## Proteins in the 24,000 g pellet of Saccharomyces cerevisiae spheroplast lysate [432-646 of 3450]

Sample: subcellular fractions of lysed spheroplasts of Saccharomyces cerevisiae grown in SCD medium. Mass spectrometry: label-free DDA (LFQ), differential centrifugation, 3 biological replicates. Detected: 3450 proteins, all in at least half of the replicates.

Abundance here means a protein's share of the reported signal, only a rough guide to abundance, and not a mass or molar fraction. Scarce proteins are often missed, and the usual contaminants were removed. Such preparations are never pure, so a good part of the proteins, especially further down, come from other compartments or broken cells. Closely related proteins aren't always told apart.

| rank | symbol | accession | description | abundance (ppm) | detected in | annotated in |
| --- | --- | --- | --- | --- | --- | --- |
| 432 | FPR1 | P20081 | FK506-binding protein 1 | 260 | 3/3 | cytoplasm and mitochondrion |
| 433 | HEK2 | P38199 | Heterogeneous nuclear rnp K-like protein 2 | 260 | 3/3 | cytoplasm and p-body |
| 434 | CDC48 | P25694 | Cell division control protein 48 | 260 | 3/3 | microsome and endoplasmic reticulum |
| 435 | RPB8 | P20436 | DNA-directed RNA polymerases I, II, and III subunit RPABC3 | 260 | 3/3 | nucleus |
| 436 | SFB3 | P38810 | SED5-binding protein 3 | 260 | 3/3 | cytoplasm and Golgi |
| 437 | TIF5 | P38431 | Eukaryotic translation initiation factor 5 | 260 | 3/3 |  |
| 438 | CPA2 | P03965 | Carbamoyl phosphate synthase arginine-specific large chain | 260 | 3/3 | cytoplasm |
| 439 | YPL225W | Q08971 | Protein PBDC1 homolog | 260 | 3/3 | cytoplasm |
| 440 | APA1 | P16550 | Protein APA1 | 260 | 3/3 | cytoplasm and nucleus |
| 441 | NOC2 | P39744 | Nucleolar complex protein 2 | 250 | 3/3 | nucleus and nucleolus |
| 442 | DED81 | P38707 | Asparagine--tRNA ligase, cytoplasmic | 250 | 3/3 | cytoplasm and cytosol |
| 443 | SEC21 | P32074 | Coatomer subunit gamma | 250 | 3/3 | cytoplasm and Golgi |
| 444 | LYS21 | Q12122 | Homocitrate synthase, mitochondrial | 250 | 3/3 | mitochondrion |
| 445 | TSC13 | Q99190 | Very-long-chain enoyl-CoA reductase | 250 | 3/3 | endoplasmic reticulum |
| 446 | RLP7 | P40693 | Ribosome biogenesis protein RLP7 | 250 | 3/3 | nucleus and nucleolus |
| 447 | DEF1 | P35732 | RNA polymerase II degradation factor 1 | 250 | 3/3 | cytoplasm and nucleus |
| 448 | DIP2 | Q12220 | U3 small nucleolar RNA-associated protein 12 | 250 | 3/3 | nucleus and nucleolus |
| 449 | ARO3 | P14843 | Phospho-2-dehydro-3-deoxyheptonate aldolase, phenylalanine-inhibited | 250 | 3/3 |  |
| 450 | RRP9 | Q06506 | Ribosomal RNA-processing protein 9 | 240 | 3/3 | nucleus and nucleolus |
| 451 | VAS1 | P07806 | Valine--tRNA ligase, mitochondrial | 240 | 3/3 | cytoplasm and mitochondrion |
| 452 | GCN1 | P33892 | eIF-2-alpha kinase activator GCN1 | 240 | 3/3 | cytoplasm |
| 453 | MKT1 | P40850 | Post-transcriptional regulator MKT1 | 240 | 3/3 | cytoplasm and cytosol |
| 454 | UTP18 | P40362 | U3 small nucleolar RNA-associated protein 18 | 240 | 3/3 | nucleus and nucleolus |
| 455 | LYS1 | P38998 | Saccharopine dehydrogenase [NAD(+), L-lysine-forming] | 240 | 3/3 | peroxisome |
| 456 | ARO1 | P08566 | Pentafunctional AROM polypeptide | 240 | 3/3 | cytoplasm |
| 457 | URB1 | P34241 | Nucleolar pre-ribosomal-associated protein 1 | 240 | 3/3 | nucleus and nucleolus |
| 458 | GLC7 | P32598 | Serine/threonine-protein phosphatase PP1-2 | 240 | 3/3 | cytoplasm and nucleus |
| 459 | URA2 | P07259 | Multifunctional protein URA2 | 240 | 3/3 | cytoplasm |
| 460 | RIF1 | P29539 | Telomere length regulator protein RIF1 | 240 | 3/3 | nucleus and chromosome |
| 461 | PXR1 | P53335 | Protein PXR1 | 240 | 3/3 | nucleus and nucleolus |
| 462 | SSH1 | P38353 | Sec sixty-one protein homolog | 240 | 3/3 | endoplasmic reticulum |
| 463 | RSA3 | Q05942 | Ribosome assembly protein 3 | 240 | 3/3 | nucleus and nucleolus |
| 464 | GLT1 | Q12680 | Glutamate synthase [NADH] | 240 | 3/3 |  |
| 465 | ARX1 | Q03862 | Probable metalloprotease ARX1 | 240 | 3/3 | cytoplasm and nucleus |
| 466 | ABP1 | P15891 | Actin-binding protein | 240 | 3/3 | cytoplasm and cytoskeleton |
| 467 | CCT5 | P40413 | T-complex protein 1 subunit epsilon | 240 | 3/3 | cytoplasm |
| 468 | CDC1 | P40986 | Cell division control protein 1 | 240 | 3/3 | membrane |
| 469 | YPT31 | P38555 | GTP-binding protein YPT31/YPT8 | 240 | 3/3 | Golgi |
| 470 | ANP1 | P32629 | Mannan polymerase II complex ANP1 subunit | 240 | 3/3 | endoplasmic reticulum and Golgi |
| 471 | FTR1 | P40088 | Plasma membrane iron permease | 240 | 3/3 | membrane |
| 472 | TIF11 | P38912 | Eukaryotic translation initiation factor 1A | 240 | 3/3 |  |
| 473 | VMA7 | P39111 | V-type proton ATPase subunit F | 240 | 3/3 | vacuole |
| 474 | TMA46 | Q12000 | Translation machinery-associated protein 46 | 230 | 3/3 | cytoplasm |
| 475 | CDC42 | P19073 | Cell division control protein 42 | 230 | 3/3 | cell membrane |
| 476 | AUR1 | P36107 | Inositol phosphorylceramide synthase catalytic subunit AUR1 | 230 | 3/3 | Golgi |
| 477 | SSO1 | P32867 | Protein SSO1 | 230 | 3/3 | membrane |
| 478 | NHP6B | P11633 | Non-histone chromosomal protein 6B | 230 | 3/3 | nucleus and chromosome |
| 479 | STI1 | P15705 | Heat shock protein STI1 | 230 | 3/3 | cytoplasm |
| 480 | CYS3 | P31373 | Cystathionine gamma-lyase | 230 | 3/3 | cytoplasm |
| 481 | ERG9 | P29704 | Squalene synthase ERG9 | 230 | 3/3 | endoplasmic reticulum and microsome |
| 482 | AGE2 | P40529 | ADP-ribosylation factor GTPase-activating protein effector protein 2 | 230 | 3/3 | cytoplasm and Golgi |
| 483 | ASN1 | P49089 | Asparagine synthetase [glutamine-hydrolyzing] 1 | 230 | 3/3 |  |
| 484 | KIN3 | P22209 | Serine/threonine-protein kinase KIN3 | 230 | 3/3 |  |
| 485 | CIS3 | P47001 | Cell wall mannoprotein CIS3 | 230 | 3/3 | secreted and cell wall |
| 486 | YPK3 | P38070 | Serine/threonine-protein kinase YPK3 | 230 | 3/3 | cytoplasm |
| 487 | HCR1 | Q05775 | Eukaryotic translation initiation factor 3 subunit J | 230 | 3/3 | cytoplasm |
| 488 | ASN2 | P49090 | Asparagine synthetase [glutamine-hydrolyzing] 2 | 230 | 3/3 |  |
| 489 | SSA4 | P22202 | Heat shock protein SSA4 | 230 | 3/3 | cytoplasm |
| 490 | BGL2 | P15703 | Glucan 1,3-beta-glucosidase | 230 | 3/3 | secreted and cell wall |
| 491 | HTZ1 | Q12692 | Histone H2A.Z | 220 | 3/3 | nucleus and chromosome |
| 492 | GGA2 | P38817 | ADP-ribosylation factor-binding protein GGA2 | 220 | 3/3 | Golgi |
| 493 | DPS1 | P04802 | Aspartate--tRNA ligase, cytoplasmic | 220 | 3/3 | cytoplasm |
| 494 | LEU1 | P07264 | 3-isopropylmalate dehydratase | 220 | 3/3 |  |
| 495 | DBP6 | P53734 | ATP-dependent RNA helicase DBP6 | 220 | 3/3 | nucleus and nucleolus |
| 496 | PEP1 | P32319 | Vacuolar protein sorting/targeting protein VPS10 | 220 | 3/3 | Golgi and prevacuolar compartment membrane |
| 497 | PET10 | P36139 | Protein PET10 | 220 | 3/3 | lipid droplet and membrane |
| 498 | GIS2 | P53849 | Zinc finger protein GIS2 | 220 | 3/3 | cytoplasm |
| 499 | ADK1 | P07170 | Adenylate kinase | 220 | 3/3 | cytoplasm and cytosol |
| 500 | RRP1 | P35178 | Ribosomal RNA-processing protein 1 | 220 | 3/3 | nucleus and nucleolus |
| 501 | MCK1 | P21965 | Protein kinase MCK1 | 220 | 3/3 |  |
| 502 | VOA1 | P53262 | V0 assembly protein 1 | 220 | 3/3 | vacuole and endoplasmic reticulum |
| 503 | ERG20 | P08524 | Farnesyl pyrophosphate synthase | 220 | 3/3 |  |
| 504 | CCT2 | P39076 | T-complex protein 1 subunit beta | 220 | 3/3 | cytoplasm |
| 505 | TRR1 | P29509 | Thioredoxin reductase 1 | 220 | 3/3 | cytoplasm and mitochondrion |
| 506 | FET3 | P38993 | Iron transport multicopper oxidase FET3 | 220 | 3/3 | cell membrane |
| 507 | OYE2 | Q03558 | NADPH dehydrogenase 2 | 220 | 3/3 | cytoplasm and nucleus |
| 508 | SEC27 | P41811 | Coatomer subunit beta' | 210 | 3/3 | cytoplasm and Golgi |
| 509 | NIP7 | Q08962 | 60S ribosome subunit biogenesis protein NIP7 | 210 | 3/3 | cytoplasm and nucleus |
| 510 | LRG1 | P35688 | Rho-GTPase-activating protein LRG1 | 210 | 3/3 | cytoplasm and bud |
| 511 | CPR3 | P25719 | Peptidyl-prolyl cis-trans isomerase C, mitochondrial | 210 | 3/3 | mitochondrion |
| 512 | GRS1 | P38088 | Glycine--tRNA ligase 1, mitochondrial | 210 | 3/3 | cytoplasm and mitochondrion |
| 513 | TY2A-C | P25383 | Transposon Ty2-C Gag polyprotein | 210 | 3/3 | cytoplasm |
| 514 | SSF1 | P38789 | Ribosome biogenesis protein SSF1 | 210 | 3/3 | nucleus and nucleolus |
| 515 | KRR1 | P25586 | KRR1 small subunit processome component | 210 | 3/3 | nucleus and nucleolus |
| 516 | YCR016W | P25617 | Uncharacterized protein YCR016W | 210 | 3/3 |  |
| 517 | IMP3 | P32899 | U3 small nucleolar ribonucleoprotein protein IMP3 | 210 | 3/3 | nucleus and nucleolus |
| 518 | COG4 | Q06096 | Conserved oligomeric Golgi complex subunit 4 | 210 | 3/3 | Golgi |
| 519 | CYB5 | P40312 | Cytochrome b5 | 210 | 3/3 | endoplasmic reticulum and microsome membrane |
| 520 | ERG10 | P41338 | Acetyl-CoA acetyltransferase | 210 | 3/3 | cytoplasm and cytosol |
| 521 | UTP7 | P40055 | U3 small nucleolar RNA-associated protein 7 | 210 | 3/3 | nucleus and nucleolus |
| 522 | ERG2 | P32352 | C-8 sterol isomerase ERG2 | 210 | 3/3 | endoplasmic reticulum |
| 523 | PRS4 | P38063 | Ribose-phosphate pyrophosphokinase 4 | 210 | 3/3 | cytoplasm |
| 524 | FCY2 | P17064 | Purine-cytosine permease FCY2 | 210 | 3/3 | membrane |
| 525 | PHO90 | P39535 | Low-affinity phosphate transporter PHO90 | 210 | 3/3 | membrane |
| 526 | YMR295C | Q03559 | Uncharacterized protein YMR295C | 210 | 3/3 |  |
| 527 | VMA4 | P22203 | V-type proton ATPase subunit E | 210 | 3/3 | vacuole |
| 528 | EPS1 | P40557 | ER-retained PMA1-suppressing protein 1 | 210 | 3/3 | endoplasmic reticulum |
| 529 | POB3 | Q04636 | FACT complex subunit POB3 | 210 | 3/3 | nucleus and chromosome |
| 530 | FRS2 | P15625 | Phenylalanine--tRNA ligase alpha subunit | 210 | 3/3 | cytoplasm |
| 531 | ATG27 | P46989 | Autophagy-related protein 27 | 200 | 3/3 | cytoplasmic vesicle membrane and Golgi |
| 532 | GOS1 | P38736 | Golgi SNAP receptor complex member 1 | 200 | 3/3 | Golgi |
| 533 | ARC1 | P46672 | tRNA-aminoacylation cofactor ARC1 | 200 | 3/3 | cytoplasm |
| 534 | CPS1 | P27614 | Carboxypeptidase S | 200 | 3/3 | vacuole |
| 535 | PIR1 | Q03178 | Cell wall mannoprotein PIR1 | 200 | 3/3 | secreted and cell wall |
| 536 | RDI1 | Q12434 | Rho GDP-dissociation inhibitor | 200 | 3/3 | cytoplasm |
| 537 | GUK1 | P15454 | Guanylate kinase | 200 | 3/3 |  |
| 538 | ITR1 | P30605 | Myo-inositol transporter 1 | 200 | 3/3 | cell membrane |
| 539 | GCN20 | P43535 | Protein GCN20 | 200 | 3/3 |  |
| 540 | UTP6 | Q02354 | U3 small nucleolar RNA-associated protein 6 | 200 | 3/3 | nucleus and nucleolus |
| 541 | RRS1 | Q08746 | Regulator of ribosome biosynthesis | 200 | 3/3 | nucleus |
| 542 | THS1 | P04801 | Threonine--tRNA ligase, cytoplasmic | 200 | 3/3 | cytoplasm |
| 543 | RSE1 | Q04693 | Pre-mRNA-splicing factor RSE1 | 200 | 3/3 | nucleus |
| 544 | ARC35 | P53731 | Actin-related protein 2/3 complex subunit 2 | 200 | 3/3 | cytoplasm and cytoskeleton |
| 545 | NUG1 | P40010 | Nuclear GTP-binding protein NUG1 | 200 | 3/3 | nucleus |
| 546 | BRE5 | P53741 | UBP3-associated protein BRE5 | 200 | 3/3 |  |
| 547 | UBC4 | P15731 | Ubiquitin-conjugating enzyme E2 4 | 200 | 3/3 |  |
| 548 | ERP4 | Q12450 | Protein ERP4 | 200 | 3/3 | endoplasmic reticulum |
| 549 | ILS1 | P09436 | Isoleucine--tRNA ligase, cytoplasmic | 200 | 3/3 | cytoplasm |
| 550 | SUR7 | P54003 | Protein SUR7 | 190 | 3/3 | cell membrane |
| 551 | GBP2 | P25555 | Serine/arginine (SR)-type shuttling mRNA binding protein GBP2 | 190 | 3/3 | cytoplasm and nucleus |
| 552 | NEO1 | P40527 | Phospholipid-transporting ATPase NEO1 | 190 | 3/3 | endosome membrane and Golgi |
| 553 | DBP9 | Q06218 | ATP-dependent RNA helicase DBP9 | 190 | 3/3 | nucleus and nucleolus |
| 554 | ALA1 | P40825 | Alanine--tRNA ligase, mitochondrial | 190 | 3/3 | cytoplasm and mitochondrion |
| 555 | AMD1 | P15274 | AMP deaminase | 190 | 3/3 |  |
| 556 | CPR6 | P53691 | Peptidyl-prolyl cis-trans isomerase CPR6 | 190 | 3/3 | cytoplasm |
| 557 | RVB2 | Q12464 | RuvB-like protein 2 | 190 | 3/3 | nucleus and nucleoplasm |
| 558 | ERG1 | P32476 | Squalene epoxidase ERG1 | 190 | 3/3 | microsome membrane and endoplasmic reticulum |
| 559 | GLR1 | P41921 | Glutathione reductase | 190 | 3/3 | cytoplasm and nucleus |
| 560 | YHL017W | P38745 | Uncharacterized membrane protein YHL071W | 190 | 3/3 | Golgi |
| 561 | GPD2 | P41911 | Glycerol-3-phosphate dehydrogenase [NAD(+)] 2, mitochondrial | 190 | 3/3 | cytoplasm and mitochondrion |
| 562 | CCT3 | P39077 | T-complex protein 1 subunit gamma | 190 | 3/3 | cytoplasm |
| 563 | BMH2 | P34730 | Protein BMH2 | 190 | 3/3 | cytoplasm and nucleus |
| 564 | VAN1 | P23642 | Mannan polymerase I complex VAN1 subunit | 190 | 3/3 | endoplasmic reticulum and Golgi |
| 565 | THR4 | P16120 | Threonine synthase | 190 | 3/3 |  |
| 566 | KAP123 | P40069 | Importin subunit beta-4 | 190 | 3/3 | cytoplasm and nucleus |
| 567 | PRS1 | P32895 | Ribose-phosphate pyrophosphokinase 1 | 180 | 3/3 | cytoplasm |
| 568 | CKA2 | P19454 | Casein kinase II subunit alpha' | 180 | 3/3 |  |
| 569 | RLP24 | Q07915 | Ribosome biogenesis protein RLP24 | 180 | 3/3 | cytoplasm and nucleus |
| 570 | RLF2 | Q12495 | Chromatin assembly factor 1 subunit A | 180 | 3/3 | nucleus |
| 571 | VTI1 | Q04338 | t-SNARE VTI1 | 180 | 3/3 | prevacuolar compartment membrane and Golgi |
| 572 | CCT4 | P39078 | T-complex protein 1 subunit delta | 180 | 3/3 | cytoplasm |
| 573 | ARP2 | P32381 | Actin-related protein 2 | 180 | 3/3 | cytoplasm and cytoskeleton |
| 574 | UTR2 | P32623 | Congo red hypersensitive protein 2 | 180 | 3/3 | secreted and cell wall |
| 575 | HXT3 | P32466 | Low-affinity glucose transporter HXT3 | 180 | 3/3 | membrane |
| 576 | LYP1 | P32487 | Lysine-specific permease | 180 | 3/3 | membrane |
| 577 | CDC60 | P26637 | Leucine--tRNA ligase, cytoplasmic | 180 | 3/3 | cytoplasm |
| 578 | BCY1 | P07278 | cAMP-dependent protein kinase regulatory subunit | 180 | 3/3 | cytoplasm and nucleus |
| 579 | SGV1 | P23293 | Serine/threonine-protein kinase BUR1 | 180 | 3/3 | nucleus |
| 580 | SCO1 | P23833 | Protein SCO1, mitochondrial | 180 | 3/3 | mitochondrion |
| 581 | MNN10 | P50108 | Probable alpha-1,6-mannosyltransferase MNN10 | 180 | 3/3 | endoplasmic reticulum and Golgi |
| 582 | CPR5 | P35176 | Peptidyl-prolyl cis-trans isomerase D | 180 | 3/3 | endoplasmic reticulum |
| 583 | SPF1 | P39986 | Endoplasmic reticulum transmembrane helix translocase | 180 | 3/3 | endoplasmic reticulum |
| 584 | DLD3 | P39976 | D-2-hydroxyglutarate--pyruvate transhydrogenase DLD3 | 180 | 3/3 | cytoplasm |
| 585 | OLE1 | P21147 | Acyl-CoA desaturase 1 | 180 | 3/3 | endoplasmic reticulum |
| 586 | RVS167 | P39743 | Reduced viability upon starvation protein 167 | 180 | 3/3 | cytoplasm and cytoskeleton |
| 587 | SEC26 | P41810 | Coatomer subunit beta | 180 | 3/3 | cytoplasm and Golgi |
| 588 | ERG26 | P53199 | Sterol-4-alpha-carboxylate 3-dehydrogenase ERG26, decarboxylating | 180 | 3/3 | endoplasmic reticulum |
| 589 | YMR226C | Q05016 | NADP-dependent 3-hydroxy acid dehydrogenase | 180 | 3/3 | cytoplasm and nucleus |
| 590 | POL5 | P39985 | rDNA transcriptional regulator POL5 | 180 | 3/3 | nucleus and nucleolus |
| 591 | CWP1 | P28319 | Cell wall protein CWP1 | 180 | 3/3 | secreted and cell wall |
| 592 | YPK1 | P12688 | Serine/threonine-protein kinase YPK1 | 170 | 3/3 | cytoplasm and cell membrane |
| 593 | LYS20 | P48570 | Homocitrate synthase, cytosolic isozyme | 170 | 3/3 | cytoplasm |
| 594 | COY1 | P34237 | Protein CASP | 170 | 3/3 | Golgi |
| 595 | PYC2 | P32327 | Pyruvate carboxylase 2 | 170 | 3/3 | cytoplasm |
| 596 | LIA1 | P47120 | Deoxyhypusine hydroxylase | 170 | 3/3 | cytoplasm and nucleus |
| 597 | PRC1 | P00729 | Carboxypeptidase Y | 170 | 3/3 | vacuole |
| 598 | VPS21 | P36017 | Vacuolar protein sorting-associated protein 21 | 170 | 3/3 | endosome membrane and mitochondrion |
| 599 | VMA10 | P48836 | V-type proton ATPase subunit G | 170 | 3/3 | vacuole |
| 600 | LSM6 | Q06406 | LSM complex subunit LSM6 | 170 | 3/3 | cytoplasm and nucleus |
| 601 | PBP1 | P53297 | PAB1-binding protein 1 | 170 | 3/3 | cytoplasm and nucleus |
| 602 | BUD21 | Q08492 | U3 small nucleolar RNA-associated protein 16 | 170 | 3/3 | nucleus and nucleolus |
| 603 | ELO3 | P40319 | Fatty acid elongase 3 | 170 | 3/3 | endoplasmic reticulum |
| 604 | ASK10 | P48361 | Activator of SKN7 protein 10 | 170 | 3/3 | cytoplasm |
| 605 | SNC1 | P31109 | Synaptobrevin homolog 1 | 170 | 3/3 | endomembrane system |
| 606 | NOG2 | P53742 | Nucleolar GTP-binding protein 2 | 170 | 3/3 | nucleus and nucleolus |
| 607 | PRP45 | P28004 | Pre-mRNA-processing protein 45 | 170 | 3/3 | nucleus |
| 608 | ESF1 | Q06344 | Pre-rRNA-processing protein ESF1 | 170 | 3/3 | nucleus and nucleolus |
| 609 | IML1 | P47170 | Vacuolar membrane-associated protein IML1 | 170 | 3/3 | vacuole |
| 610 | GET3 | Q12154 | ATPase GET3 | 170 | 3/3 | cytoplasm and endoplasmic reticulum |
| 611 | GPD1 | Q00055 | Glycerol-3-phosphate dehydrogenase [NAD(+)] 1 | 170 | 3/3 | cytoplasm and peroxisome |
| 612 | LCB1 | P25045 | Serine palmitoyltransferase 1 | 170 | 3/3 | cytoplasm and endoplasmic reticulum |
| 613 | AGP1 | P25376 | General amino acid permease AGP1 | 170 | 3/3 | cell membrane |
| 614 | AIM6 | Q07716 | Altered inheritance of mitochondria protein 6 | 170 | 3/3 |  |
| 615 | GNT1 | Q12096 | Glucose N-acetyltransferase 1 | 170 | 3/3 | Golgi and vacuole |
| 616 | CPA1 | P07258 | Carbamoyl phosphate synthase arginine-specific small chain | 170 | 3/3 | cytoplasm |
| 617 | PEX11 | Q12462 | Peroxisomal membrane protein PMP27 | 170 | 3/3 | peroxisome |
| 618 | CRP1 | P38845 | Cruciform DNA-recognizing protein 1 | 160 | 3/3 |  |
| 619 | MCM3 | P24279 | DNA replication licensing factor MCM3 | 160 | 3/3 | nucleus |
| 620 | IMP4 | P53941 | U3 small nucleolar ribonucleoprotein protein IMP4 | 160 | 3/3 | nucleus and nucleolus |
| 621 | EXG1 | P23776 | Glucan 1,3-beta-glucosidase I/II | 160 | 3/3 | secreted and cell wall |
| 622 | CCT8 | P47079 | T-complex protein 1 subunit theta | 160 | 3/3 | cytoplasm |
| 623 | KRI1 | P42846 | Protein KRI1 | 160 | 3/3 | nucleus and nucleolus |
| 624 | CCT7 | P42943 | T-complex protein 1 subunit eta | 160 | 3/3 | cytoplasm |
| 625 | MAP2 | P38174 | Methionine aminopeptidase 2 | 160 | 3/3 | cytoplasm |
| 626 | HYR1 | P40581 | Glutathione peroxidase-like peroxiredoxin HYR1 | 160 | 3/3 | cytoplasm and mitochondrion |
| 627 | LSM12 | P38828 | Protein LSM12 | 160 | 3/3 | cytoplasm and nucleus |
| 628 | YDR341C | Q05506 | Arginine--tRNA ligase, cytoplasmic | 160 | 3/3 | cytoplasm and cytosol |
| 629 | KTR6 | P54070 | Mannosyltransferase KTR6 | 160 | 3/3 | membrane |
| 630 | YGR126W | P53274 | Uncharacterized protein YGR126W | 160 | 3/3 |  |
| 631 | MTR4 | P47047 | ATP-dependent RNA helicase DOB1 | 160 | 3/3 | nucleus |
| 632 | KRE9 | P39005 | Cell wall synthesis protein KRE9 | 160 | 3/3 | secreted and cell wall |
| 633 | BLM10 | P43583 | Proteasome activator BLM10 | 160 | 3/3 | nucleus and cytoplasm |
| 634 | SRM1 | P21827 | Guanine nucleotide exchange factor SRM1 | 160 | 3/3 | nucleus |
| 635 | RNA1 | P11745 | Ran GTPase-activating protein 1 | 160 | 3/3 | cytoplasm |
| 636 | HTS1 | P07263 | Histidine--tRNA ligase, mitochondrial | 160 | 3/3 | cytoplasm and mitochondrion |
| 637 | UIP3 | P39547 | ULP1-interacting protein 3 | 160 | 3/3 | nucleus and cell membrane |
| 638 | VPS16 | Q03308 | Vacuolar protein sorting-associated protein 16 | 160 | 3/3 | cytoplasm and vacuole |
| 639 | ACB1 | P31787 | Acyl-CoA-binding protein | 160 | 3/3 |  |
| 640 | CDC3 | P32457 | Cell division control protein 3 | 160 | 3/3 | membrane and bud neck |
| 641 | AIM14 | P53109 | Probable metalloreductase AIM14 | 160 | 3/3 | membrane |
| 642 | SEC14 | P24280 | SEC14 cytosolic factor | 160 | 3/3 | Golgi and cytoplasm |
| 643 | SPE3 | Q12074 | Spermidine synthase SPE3 | 160 | 3/3 |  |
| 644 | TY1B-OL | Q12273 | Transposon Ty1-OL Gag-Pol polyprotein | 160 | 3/3 | cytoplasm and nucleus |
| 645 | YML6 | P51998 | Large ribosomal subunit protein uL4m | 160 | 2/3 | mitochondrion |
| 646 | VIP1 | Q06685 | Inositol hexakisphosphate and diphosphoinositol-pentakisphosphate kinase | 160 | 3/3 | cytoplasm and cytoskeleton |